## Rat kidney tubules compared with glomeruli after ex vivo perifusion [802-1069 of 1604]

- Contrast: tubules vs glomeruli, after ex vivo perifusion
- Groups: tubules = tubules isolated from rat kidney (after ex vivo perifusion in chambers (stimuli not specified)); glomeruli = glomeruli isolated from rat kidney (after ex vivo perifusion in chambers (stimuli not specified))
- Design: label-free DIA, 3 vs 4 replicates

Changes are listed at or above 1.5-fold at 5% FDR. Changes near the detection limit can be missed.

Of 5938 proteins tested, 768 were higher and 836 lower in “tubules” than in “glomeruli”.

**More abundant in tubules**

| Symbol | Accession | Protein name | Fold change | Consistent replicates |
| --- | --- | --- | --- | --- |
| Glyatl1 | B1H250 | Glycine N-acyltransferase-like protein | 2.8x | 3/3 |
| Tnfaip8 | A0A0G2K2P3 | Tumor necrosis factor alpha-induced protein 8 | 2.8x | 3/3 |
| Osbpl1a | Q8K4M9 | Oxysterol-binding protein-related protein 1 | 2.8x | 3/3 |
| Tbrg4 | Q5M9G9 | FAST kinase domain-containing protein 4 | 2.8x | 3/3 |
| Ndufb11 | D4A7L4 | NADH dehydrogenase [ubiquinone] 1 beta subcomplex subunit 11, mitochondrial | 2.8x | 3/3 |
| Sdha | Q920L2 | Succinate dehydrogenase [ubiquinone] flavoprotein subunit, mitochondrial | 2.8x | 3/3 |
| Cops7a | A0A8I6GK17 | COP9 signalosome subunit 7A | 2.8x | 3/3 |
| Acp1 | P41498 | Low molecular weight phosphotyrosine protein phosphatase | 2.8x | 3/3 |
| Osbpl8 | A0A0G2JXN8 | Oxysterol-binding protein | 2.8x | 3/3 |
| Xpnpep2 | Q99MA2 | Xaa-Pro aminopeptidase 2 | 2.8x | 3/3 |
| Apool | A0A8J8YNE4 | MICOS complex subunit | 2.8x | 3/3 |
| Mtr | Q9Z2Q4 | Methionine synthase | 2.8x | 3/3 |
| Ugt2b15 | P36511 | UDP-glucuronosyltransferase 2B15 | 2.8x | 3/3 |
| Hexb | Q6AXR4 | Beta-hexosaminidase subunit beta | 2.8x | 3/3 |
| Gsr | P70619 | Glutathione reductase | 2.8x | 3/3 |
| Kl | Q9Z2Y9 | Klotho | 2.8x | 3/3 |
| Sar1b | Q5HZY2 | Small COPII coat GTPase SAR1B | 2.8x | 3/3 |
| Ube3a | F1M7B8 | Ubiquitin-protein ligase E3A | 2.7x | 3/3 |
| Cpq | Q6IRK9 | Carboxypeptidase Q | 2.7x | 3/3 |
| Sult1c2 | Q9WUW8 | Sulfotransferase 1C2 | 2.7x | 3/3 |
| Atp6v1c1 | Q5FVI6 | V-type proton ATPase subunit C 1 | 2.7x | 3/3 |
| Pdzk1 | Q9JJ40 | Na(+)/H(+) exchange regulatory cofactor NHE-RF3 | 2.7x | 3/3 |
| Slc17a1 | Q62795 | Sodium-dependent phosphate transport protein 1 | 2.7x | 3/3 |
| Aars1 | P50475 | Alanine--tRNA ligase, cytoplasmic | 2.7x | 3/3 |
| Keg1 | Q9Z2Y0 | Glycine N-acyltransferase-like protein Keg1 | 2.7x | 3/3 |
| Atp6v1f | P50408 | V-type proton ATPase subunit F | 2.7x | 3/3 |
| Mtx2 | Q5U1Z9 | Metaxin 2 | 2.7x | 3/3 |
| Idh1 | P41562 | Isocitrate dehydrogenase [NADP] cytoplasmic | 2.7x | 3/3 |
| Phgdh | O08651 | D-3-phosphoglycerate dehydrogenase | 2.7x | 3/3 |
| Gns | Q32KJ5 | N-acetylglucosamine-6-sulfatase | 2.7x | 3/3 |
| Mrps6 | A0A8I5ZVY2 | Small ribosomal subunit protein bS6m | 2.7x | 3/3 |
| Ctsa | F7EU44 | Carboxypeptidase | 2.7x | 3/3 |
| Acot7 | Q64559 | Cytosolic acyl coenzyme A thioester hydrolase | 2.7x | 3/3 |
| Mpst | P97532 | 3-mercaptopyruvate sulfurtransferase | 2.7x | 3/3 |
| Ndufs8 | F7FGW7 | NADH dehydrogenase [ubiquinone] iron-sulfur protein 8, mitochondrial | 2.7x | 3/3 |
| Ndufa4 | A6IDY9 | Ndufa4 protein | 2.7x | 3/3 |
| Lyrm7 | B4F7A1 | Complex III assembly factor LYRM7 | 2.7x | 3/3 |
| Bcat2 | O35854 | Branched-chain-amino-acid aminotransferase, mitochondrial | 2.7x | 3/3 |
| Eci2 | Q5XIC0 | Enoyl-CoA delta isomerase 2 | 2.7x | 3/3 |
| Decr2 | Q9Z2M4 | Peroxisomal 2,4-dienoyl-CoA reductase [(3E)-enoyl-CoA-producing] | 2.7x | 3/3 |
| Lactb2 | Q561R9 | Endoribonuclease LACTB2 | 2.7x | 3/3 |
| Aco1 | Q63270 | Cytoplasmic aconitate hydratase | 2.7x | 3/3 |
| Uba6 | D4A8H3 | Ubiquitin-like modifier activating enzyme 6 | 2.7x | 3/3 |
| Serping1 | Q6P734 | Plasma protease C1 inhibitor | 2.7x | 3/3 |
| Aldoa | P05065 | Fructose-bisphosphate aldolase A | 2.7x | 3/3 |
| Arsb | P50430 | Arylsulfatase B | 2.7x | 3/3 |
| Amacr | P70473 | Alpha-methylacyl-CoA racemase | 2.7x | 3/3 |
| Eno1 | P04764 | Alpha-enolase | 2.6x | 3/3 |
| Myo7a | A0A8J8XYU9 | Myosin VIIA | 2.6x | 3/3 |
| Aass | A2VCW9 | Alpha-aminoadipic semialdehyde synthase, mitochondrial | 2.6x | 3/3 |
| Prodh2 | Q2V057 | Hydroxyproline dehydrogenase | 2.6x | 3/3 |
| Atp6v1a | A0A1W2Q641 | H(+)-transporting two-sector ATPase | 2.6x | 3/3 |
| Hsph1 | Q66HA8 | Heat shock protein 105 kDa | 2.6x | 3/3 |
| Epcam | O55159 | Epithelial cell adhesion molecule | 2.6x | 3/3 |
| Tpmt | Q9Z0T0 | Thiopurine S-methyltransferase | 2.6x | 3/3 |
| Mtx1 | A0A0G2JU49 | Metaxin-1 | 2.6x | 3/3 |
| Mrpl47 | Q3B8R7 | Large ribosomal subunit protein uL29m | 2.6x | 3/3 |
| Xpnpep1 | O54975 | Xaa-Pro aminopeptidase 1 | 2.6x | 3/3 |
| Slc25a42 | P0C546 | Mitochondrial coenzyme A transporter SLC25A42 | 2.6x | 3/3 |
| Acsf3 | D3ZUX7 | Acyl-CoA synthetase family member 3 | 2.6x | 3/3 |
| Pfkm | P47858 | ATP-dependent 6-phosphofructokinase, muscle type | 2.6x | 3/3 |
| Ogdhl | D3ZQD3 | 2-oxoglutarate dehydrogenase-like, mitochondrial | 2.6x | 3/3 |
| Asl | P20673 | Argininosuccinate lyase | 2.6x | 3/3 |
| Scp2 | P11915 | Sterol carrier protein 2 | 2.6x | 3/3 |
| Ndufb8 | F7F9K9 | NADH dehydrogenase [ubiquinone] 1 beta subcomplex subunit 8, mitochondrial | 2.6x | 3/3 |
| Mgam | D3ZTX4 | Maltase-glucoamylase | 2.6x | 3/3 |
| Aldh9a1 | Q9JLJ3 | 4-trimethylaminobutyraldehyde dehydrogenase | 2.6x | 3/3 |
| Arl6 | B1WC73 | ADP-ribosylation factor-like protein 6 | 2.6x | 3/3 |
| Qdpr | P11348 | Dihydropteridine reductase | 2.6x | 3/3 |
| Msra | Q923M1 | Mitochondrial peptide methionine sulfoxide reductase | 2.6x | 3/3 |
| Mien1 | D3ZSU7 | Migration and invasion enhancer 1 | 2.6x | 3/3 |
| Ndufa6 | D4A3V2 | NADH dehydrogenase [ubiquinone] 1 alpha subcomplex subunit 6 | 2.6x | 3/3 |
| Atad1 | Q505J9 | Outer mitochondrial transmembrane helix translocase | 2.6x | 3/3 |
| Slc25a10 | O89035 | Mitochondrial dicarboxylate carrier | 2.6x | 3/3 |
| Rufy1 | F1LR42 | RUN and FYVE domain containing 1 | 2.6x | 3/3 |
| Uqcrc2 | P32551 | Cytochrome b-c1 complex subunit 2, mitochondrial | 2.6x | 3/3 |
| Timm50 | A0A8I6ACU9 | Mitochondrial import inner membrane translocase subunit TIM50 | 2.6x | 3/3 |
| Echdc2 | D3ZIL6 | Enoyl CoA hydratase domain containing 2 | 2.6x | 3/3 |
| Pter | Q63530 | N-acetyltaurine hydrolase | 2.6x | 3/3 |
| Ca4 | P48284 | Carbonic anhydrase 4 | 2.6x | 3/3 |
| Prodh | F1MAR6 | Proline dehydrogenase | 2.6x | 3/3 |
| Arl3 | P37996 | ADP-ribosylation factor-like protein 3 | 2.5x | 3/3 |
| Pccb | P07633 | Propionyl-CoA carboxylase beta chain, mitochondrial | 2.5x | 3/3 |
| Ndufb5 | D4A565 | NADH dehydrogenase [ubiquinone] 1 beta subcomplex subunit 5, mitochondrial | 2.5x | 3/3 |
| Folh1 | P70627 | Glutamate carboxypeptidase 2 | 2.5x | 3/3 |
| Mccc2 | Q5XIT9 | Methylcrotonoyl-CoA carboxylase beta chain, mitochondrial | 2.5x | 3/3 |
| Pc | P52873 | Pyruvate carboxylase, mitochondrial | 2.5x | 3/3 |
| Vac14 | Q80W92 | Protein VAC14 homolog | 2.5x | 3/3 |
| Aldh4a1 | P0C2X9 | Delta-1-pyrroline-5-carboxylate dehydrogenase, mitochondrial | 2.5x | 3/3 |
| Lrp2 | P98158 | Low-density lipoprotein receptor-related protein 2 | 2.5x | 3/3 |
| Bdh1 | P29147 | D-beta-hydroxybutyrate dehydrogenase, mitochondrial | 2.5x | 3/3 |
| Ces1d | P16303 | Carboxylesterase 1D | 2.5x | 3/3 |
| Fh | P14408 | Fumarate hydratase, mitochondrial | 2.5x | 3/3 |
| Atad3a | Q3KRE0 | ATPase family AAA domain-containing protein 3A | 2.5x | 3/3 |
| Gtf3c4 | A0A8I6AGY8 | General transcription factor IIIC subunit 4 | 2.5x | 3/3 |
| Afg3l1 | A0A8I5ZQ14 | AFG3 (ATPase family gene 3)-like 1 | 2.5x | 3/3 |
| Galk2 | Q5XIG6 | N-acetylgalactosamine kinase | 2.5x | 3/3 |
| Cox5a | P11240 | Cytochrome c oxidase subunit 5A, mitochondrial | 2.5x | 3/3 |
| Ndufs1 | Q66HF1 | NADH-ubiquinone oxidoreductase 75 kDa subunit, mitochondrial | 2.5x | 3/3 |
| Bckdhb | P35738 | 2-oxoisovalerate dehydrogenase subunit beta, mitochondrial | 2.5x | 3/3 |
| Acot13 | D3ZA93 | Acyl-CoA thioesterase 13 | 2.5x | 3/3 |
| Hibch | Q5XIE6 | 3-hydroxyisobutyryl-CoA hydrolase, mitochondrial | 2.5x | 3/3 |
| Atp5f1c | P35435 | ATP synthase F(1) complex subunit gamma, mitochondrial | 2.5x | 3/3 |
| Ak4 | Q9WUS0 | Adenylate kinase 4, mitochondrial | 2.5x | 3/3 |
| Abcb7 | Q704E8 | Iron-sulfur clusters transporter ABCB7, mitochondrial | 2.5x | 3/3 |
| Glyctk | Q0VGK3 | Glycerate kinase | 2.5x | 3/3 |
| Ndufa10 | Q561S0 | NADH dehydrogenase [ubiquinone] 1 alpha subcomplex subunit 10, mitochondrial | 2.5x | 3/3 |
| Ndufc2 | A6I691 | NADH dehydrogenase [ubiquinone] 1 subunit C2 | 2.5x | 3/3 |
| Pdp2 | O88484 | [Pyruvate dehydrogenase [acetyl-transferring]]-phosphatase 2, mitochondrial | 2.5x | 3/3 |
| Atp5po | Q06647 | ATP synthase peripheral stalk subunit OSCP, mitochondrial | 2.5x | 3/3 |
| Srp72 | A0A8I6AW91 | Signal recognition particle subunit SRP72 | 2.5x | 3/3 |
| Pals2 | B5DFE0 | Protein associated with LIN7 2, MAGUK p55 family member | 2.5x | 3/3 |
| Agmat | Q0D2L3 | Guanidino acid hydrolase, mitochondrial | 2.5x | 3/3 |
| Gcdh | A0A8I5ZN89 | Glutaryl-CoA dehydrogenase, mitochondrial | 2.5x | 3/3 |
| Ndufs2 | Q641Y2 | NADH dehydrogenase [ubiquinone] iron-sulfur protein 2, mitochondrial | 2.5x | 3/3 |
| Pam16 | D3ZZV1 | Presequence translocase associated motor 16 | 2.5x | 3/3 |
| Timm21 | Q5U2X7 | Mitochondrial import inner membrane translocase subunit Tim21 | 2.5x | 3/3 |
| Oxsm | G3V6R7 | 3-oxoacyl-[acyl-carrier-protein] synthase, mitochondrial | 2.5x | 3/3 |
| Fam241b | A6K426 | Family with sequence similarity 241 member B | 2.5x | 3/3 |
| Timm44 | O35094 | Mitochondrial import inner membrane translocase subunit TIM44 | 2.5x | 3/3 |
| Ugt1a6 | P08430 | UDP-glucuronosyltransferase 1A6 | 2.5x | 3/3 |
| Acss3 | A0A0G2K047 | Acyl-CoA synthetase short-chain family member 3, mitochondrial | 2.5x | 3/3 |
| Vps26a | Q6AY86 | Vacuolar protein sorting-associated protein 26A | 2.5x | 3/3 |
| Phyh | P57093 | Phytanoyl-CoA dioxygenase, peroxisomal | 2.5x | 3/3 |
| Acaa2 | P13437 | 3-ketoacyl-CoA thiolase, mitochondrial | 2.4x | 3/3 |
| Ppcs | D4A6X7 | Phosphopantothenoylcysteine synthetase | 2.4x | 3/3 |
| Tmlhe | Q91ZW6 | Trimethyllysine dioxygenase, mitochondrial | 2.4x | 3/3 |
| Stx7 | O70257 | Syntaxin-7 | 2.4x | 3/3 |
| Acsm2 | O70490 | Acyl-coenzyme A synthetase ACSM2, mitochondrial | 2.4x | 3/3 |
| Tpp1 | Q9EQV6 | Tripeptidyl-peptidase 1 | 2.4x | 3/3 |
| Hsd17b4 | P97852 | Peroxisomal multifunctional enzyme type 2 | 2.4x | 3/3 |
| Fmo4 | Q8K4B7 | Dimethylaniline monooxygenase [N-oxide-forming] 4 | 2.4x | 3/3 |
| Iscu | B2RZ79 | Iron-sulfur cluster assembly enzyme | 2.4x | 3/3 |
| Hoga1 | D4A2K1 | 4-hydroxy-2-oxoglutarate aldolase, mitochondrial | 2.4x | 3/3 |

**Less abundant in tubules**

| Gene | Accession | Protein name | Fold change | Consistent replicates |
| --- | --- | --- | --- | --- |
| Shc1 | Q5M824 | SHC-transforming protein 1 | 4.3x | 3/3 |
| Gimap4 | Q8K3K9 | GTPase IMAP family member 4 | 4.3x | 3/3 |
| Myo1c | Q63355 | Unconventional myosin-Ic | 4.3x | 3/3 |
| Pip5k1c | Q5I6B8 | Phosphatidylinositol 4-phosphate 5-kinase type-1 gamma | 4.3x | 3/3 |
| Ppp1r12c | A0A0G2K4R1 | Protein phosphatase 1 regulatory subunit | 4.3x | 3/3 |
| Pum1 | D3Z8L5 | Pumilio homolog 1 | 4.3x | 3/3 |
| Ptprd | A0A8I6A1V1 | protein-tyrosine-phosphatase | 4.3x | 3/3 |
| Cd81 | Q62745 | CD81 antigen | 4.3x | 3/3 |
| Pds5b | Q6TRW4 | Sister chromatid cohesion protein PDS5 homolog B | 4.3x | 3/3 |
| Zfp185 | A0A0G2JUQ6 | Zinc finger protein 185 | 4.3x | 3/3 |
| Gmds | Q3MHS7 | GDP-mannose 4,6-dehydratase | 4.3x | 3/3 |
| Tulp3 | F1M656 | Tubby-like protein | 4.2x | 3/3 |
| Ggt5 | Q9QWE9 | Glutathione hydrolase 5 proenzyme | 4.2x | 3/3 |
| Tspan7 | B0BNE7 | Tetraspanin | 4.2x | 3/3 |
| Flii | F7F0E5 | FLII, actin remodeling protein | 4.2x | 3/3 |
| Galnt10 | Q925R7 | Polypeptide N-acetylgalactosaminyltransferase 10 | 4.2x | 2/2 |
| Plscr3 | Q6QBQ4 | Phospholipid scramblase 3 | 4.2x | 3/3 |
| Rab27a | P23640 | Ras-related protein Rab-27A | 4.2x | 2/2 |
| Morf4l1 | Q6AYU1 | Mortality factor 4-like protein 1 | 4.1x | 3/3 |
| Pml | A0A8I6AC37 | PML nuclear body scaffold | 4.1x | 3/3 |
| Caskin2 | D4A9T0 | Cask-interacting protein 2 | 4.1x | 3/3 |
| Apon | A6KSB3 | Apolipoprotein N | 4.1x | 3/3 |
| Rcn1 | D3ZUB0 | Reticulocalbin 1 | 4.1x | 3/3 |
| Cp | P13635 | Ceruloplasmin | 4.1x | 3/3 |
| Sorbs3 | A6HTJ5 | Sorbin and SH3 domain containing 3 | 4.1x | 3/3 |
| Lnpk | A0A8I6AVM8 | Endoplasmic reticulum junction formation protein lunapark | 4.1x | 3/3 |
| Col6a3 | A0A8I6AHL9 | Collagen type VI alpha 3 chain | 4.1x | 3/3 |
| Cd9 | P40241 | CD9 antigen | 4.1x | 3/3 |
| Pth1r | P25961 | Parathyroid hormone/parathyroid hormone-related peptide receptor | 4.1x | 3/3 |
| Steap4 | Q4V8K1 | Metalloreductase STEAP4 | 4.1x | 3/3 |
| Shank3 | Q9JLU4 | SH3 and multiple ankyrin repeat domains protein 3 | 4.1x | 3/3 |
| Anxa1 | P07150 | Annexin A1 | 4.1x | 3/3 |
| Endod1 | D3ZIP8 | Endonuclease domain containing 1 | 4.1x | 3/3 |
| Tgfb1i1 | Q99PD6 | Transforming growth factor beta-1-induced transcript 1 protein | 4x | 3/3 |
| Des | P48675 | Desmin | 4x | 3/3 |
| Cr1l | Q63135 | Complement component receptor 1-like protein | 4x | 3/3 |
| Ece1 | P42893 | Endothelin-converting enzyme 1 | 4x | 3/3 |
| Capza1 | B2GUZ5 | F-actin-capping protein subunit alpha-1 | 4x | 3/3 |
| 6430548M08Rikl | D4A3C2 | Similar to RIKEN cDNA 6430548M08 | 4x | 3/3 |
| Abcd4 | D4A576 | ATP binding cassette subfamily D member 4 | 4x | 3/3 |
| Sorbs2 | O35413 | Sorbin and SH3 domain-containing protein 2 | 4x | 3/3 |
| Anxa5 | P14668 | Annexin A5 | 4x | 3/3 |
| Arhgap28 | F1M332 | Rho GTPase activating protein 28 | 4x | 3/3 |
| Afap1l2 | A0A8I6ARV2 | Actin filament associated protein 1-like 2 | 4x | 3/3 |
| Dag1 | F1M8K0 | Dystroglycan 1 | 4x | 3/3 |
| Oxr1 | Q4V8B0 | Oxidation resistance protein 1 | 4x | 3/3 |
| Fam32a | B2RYG1 | Protein FAM32A | 3.9x | 3/3 |
| Cmpk2 | D3ZC63 | Cytidine/uridine monophosphate kinase 2 | 3.9x | 3/3 |
| Glipr2 | A0A8I5ZJ62 | GLI pathogenesis-related 2 | 3.9x | 3/3 |
| Tmem176b | Q925D4 | Transmembrane protein 176B | 3.9x | 3/3 |
| Hmbox1 | A0A8I6GJY0 | Homeobox containing 1 | 3.9x | 3/3 |
| Ripor1 | Q4FZU8 | Rho family-interacting cell polarization regulator 1 | 3.9x | 3/3 |
| Amotl1 | A0A8I5Y7F3 | Angiomotin-like 1 | 3.9x | 3/3 |
| Ptprc | P04157 | Receptor-type tyrosine-protein phosphatase C | 3.9x | 3/3 |
| Card6 | A0A8I6GLM7 | Caspase recruitment domain family, member 6 | 3.9x | 3/3 |
| Fryl | A0A8I5ZTH4 | FRY like transcription coactivator | 3.9x | 3/3 |
| Asap1 | Q1AAU6 | Arf-GAP with SH3 domain, ANK repeat and PH domain-containing protein 1 | 3.9x | 3/3 |
| Pon2 | Q6AXM8 | Serum paraoxonase/arylesterase 2 | 3.9x | 3/3 |
| Tgm2 | Q9WVJ6 | Protein-glutamine gamma-glutamyltransferase 2 | 3.9x | 3/3 |
| Exosc10 | D4A1X2 | Exosome complex component 10 | 3.9x | 3/3 |
| Dock11 | F1LQ91 | Dedicator of cytokinesis 11 | 3.9x | 3/3 |
| Kctd12 | A0A8I5Y7I2 | Potassium channel tetramerization domain containing 12 | 3.9x | 3/3 |
| Stxbp1 | P61765 | Syntaxin-binding protein 1 | 3.9x | 3/3 |
| Epb41l2 | A0A0G2K162 | Erythrocyte membrane protein band 4.1-like 2 | 3.8x | 3/3 |
| Myo1d | Q63357 | Unconventional myosin-Id | 3.8x | 3/3 |
| Slfn5 | A0A096MK60 | Schlafen family member 5 | 3.8x | 3/3 |
| Esam | Q6AYD4 | Endothelial cell-selective adhesion molecule | 3.8x | 3/3 |
| Tmx3 | M0R402 | protein disulfide-isomerase | 3.8x | 3/3 |
| Slc44a1 | Q8VII6 | Choline transporter-like protein 1 | 3.8x | 2/2 |
| Plod3 | Q5U367 | Multifunctional procollagen lysine hydroxylase and glycosyltransferase LH3 | 3.8x | 3/3 |
| Itga7 | Q63258 | Integrin alpha-7 | 3.8x | 3/3 |
| Lims2 | A0A0G2KAE1 | LIM and senescent cell antigen-like-containing domain protein | 3.8x | 3/3 |
| Clec2d11 | Q0H8B9 | C-type lectin domain family 2 member D11 | 3.8x | 3/3 |
| Prkcb | P68403 | Protein kinase C beta type | 3.8x | 3/3 |
| Pde2a | Q01062 | cGMP-dependent 3',5'-cyclic phosphodiesterase | 3.8x | 3/3 |
| Rad21 | Q4KLH7 | RAD21 cohesin complex component | 3.8x | 3/3 |
| Pi4ka | O08662 | Phosphatidylinositol 4-kinase alpha | 3.8x | 3/3 |
| Dpysl3 | Q62952 | Dihydropyrimidinase-related protein 3 | 3.8x | 3/3 |
| Flna | A0A8I5ZV49 | Filamin A | 3.7x | 3/3 |
| Plscr4 | G3V719 | Phospholipid scramblase | 3.7x | 3/3 |
| Arhgef6 | Q5XXR3 | Rho guanine nucleotide exchange factor 6 | 3.7x | 3/3 |
| Slc25a23 | A0A0G2JVD2 | Solute carrier family 25 member 23 | 3.7x | 3/3 |
| Serpinc1 | Q5M7T5 | Antithrombin-III | 3.7x | 3/3 |
| Numb | Q2LC84 | Protein numb homolog | 3.7x | 3/3 |
| Dock5 | A0A8I5ZK89 | Dedicator of cytokinesis 5 | 3.7x | 3/3 |
| Pdlim2 | Q6AYD6 | PDZ and LIM domain protein 2 | 3.7x | 3/3 |
| Poglut3 | Q566E5 | Protein O-glucosyltransferase 3 | 3.7x | 3/3 |
| Supt6h | A0A0G2K0J0 | Transcription elongation factor spt6 | 3.6x | 3/3 |
| Fabp5 | P55053 | Fatty acid-binding protein 5 | 3.6x | 3/3 |
| Rabep1 | O35550 | Rab GTPase-binding effector protein 1 | 3.6x | 3/3 |
| Lemd3 | A0A8I6GK62 | LEM domain containing 3 | 3.6x | 3/3 |
| Lnpep | P97629 | Leucyl-cystinyl aminopeptidase | 3.6x | 3/3 |
| Actn4 | Q9QXQ0 | Alpha-actinin-4 | 3.6x | 3/3 |
| Gsdmd | A0A096MJ11 | Gasdermin D | 3.6x | 3/3 |
| ENSRNOG00000064589 | A0A8I6A4U0 | Ig-like domain-containing protein | 3.6x | 3/3 |
| Ccpg1 | A0A8I5ZKK0 | Cell cycle progression 1 | 3.6x | 3/3 |
| Pawr | Q62627 | PRKC apoptosis WT1 regulator protein | 3.6x | 3/3 |
| Cdc42ep1 | A1A5P0 | Cdc42 effector protein 1 | 3.6x | 3/3 |
| Aif1l | D3ZRD9 | Allograft inflammatory factor 1-like | 3.6x | 3/3 |
| Rlc-a | P13832 | Myosin regulatory light chain RLC-A | 3.6x | 3/3 |
| Fam107b | Q5U4F3 | Protein FAM107B | 3.6x | 3/3 |
| St3gal5 | Q68G12 | Lactosylceramide alpha-2,3-sialyltransferase | 3.6x | 3/3 |
| Lmna | P48679 | Prelamin-A/C | 3.6x | 3/3 |
| Lrrfip1 | Q66HF9 | Leucine-rich repeat flightless-interacting protein 1 | 3.5x | 3/3 |
| Hip1 | A0A8I6AA26 | Huntingtin interacting protein 1 | 3.5x | 3/3 |
| Rras | D3Z8L7 | Ras-related protein R-Ras | 3.5x | 3/3 |
| Entpd1 | P97687 | Ectonucleoside triphosphate diphosphohydrolase 1 | 3.5x | 3/3 |
| Gja5 | P28234 | Gap junction alpha-5 protein | 3.5x | 3/3 |
| Rilpl1 | D3ZUQ0 | RILP-like protein 1 | 3.5x | 3/3 |
| Palld | P0C5E3 | Palladin | 3.5x | 3/3 |
| Ptk2 | O35346 | Focal adhesion kinase 1 | 3.5x | 3/3 |
| Pir | Q5M827 | Pirin | 3.5x | 3/3 |
| Macroh2a2 | B1WC28 | Core histone macro-H2A | 3.5x | 3/3 |
| Stk10 | E9PTG8 | Serine/threonine-protein kinase 10 | 3.5x | 3/3 |
| Pag1 | Q9JM80 | Phosphoprotein associated with glycosphingolipid-enriched microdomains 1 | 3.5x | 3/3 |
| Rprd1b | B5DEK0 | Regulation of nuclear pre-mRNA domain-containing protein | 3.4x | 3/3 |
| Ptpn9 | Q641Z2 | Tyrosine-protein phosphatase non-receptor type 9 | 3.4x | 3/3 |
| Colgalt1 | A6K9X0 | procollagen galactosyltransferase | 3.4x | 3/3 |
| Sirpa | P97710 | Tyrosine-protein phosphatase non-receptor type substrate 1 | 3.4x | 3/3 |
| Lgals1 | P11762 | Galectin-1 | 3.4x | 3/3 |
| Lmnb1 | P70615 | Lamin-B1 | 3.4x | 3/3 |
| Rab12 | P35284 | Ras-related protein Rab-12 | 3.4x | 3/3 |
| Cd34 | B1PLB1 | CD34 molecule | 3.4x | 3/3 |
| Taok1 | O88664 | Serine/threonine-protein kinase TAO1 | 3.4x | 3/3 |
| Dpysl2 | P47942 | Dihydropyrimidinase-related protein 2 | 3.4x | 3/3 |
| Crip2 | P36201 | Cysteine-rich protein 2 | 3.3x | 3/3 |
| Inpp5a | D3ZZX1 | Inositol polyphosphate-5-phosphatase A | 3.3x | 3/3 |
| Eml4 | A0A0G2K2Z0 | EMAP like 4 | 3.3x | 3/3 |
| H2az1 | P0C0S7 | Histone H2A.Z | 3.3x | 3/3 |
| Capzb | Q5XI32 | F-actin-capping protein subunit beta | 3.3x | 3/3 |
| Fermt3 | B2GVB9 | FERM domain containing kindlin 3 | 3.3x | 3/3 |
| Rela | A0A8I6A5H5 | RELA proto-oncogene, NF-kB subunit | 3.3x | 3/3 |
| Sart3 | D3ZAS8 | Spliceosome associated factor 3, U4/U6 recycling protein | 3.3x | 3/3 |
| Rab3d | Q63942 | GTP-binding protein Rab-3D | 3.3x | 3/3 |